Mus musculus Spata16 (Spermatogenesis-associated protein 16) [Q8C636]

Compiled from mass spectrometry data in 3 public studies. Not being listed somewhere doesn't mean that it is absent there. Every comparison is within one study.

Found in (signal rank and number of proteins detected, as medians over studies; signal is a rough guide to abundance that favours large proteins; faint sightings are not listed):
* round spermatids: no. 880 of 5200 (1 study)
* testis: no. 5300 of 8400 (1 study)

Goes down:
* sorted male germ cells from mouse testis; zygotene vs leptotene spermatocytes: quantified only in Leptotene (n=3)
* sorted male germ cells from mouse testis; early diplotene vs late pachytene spermatocytes: 5.8-fold (n=3)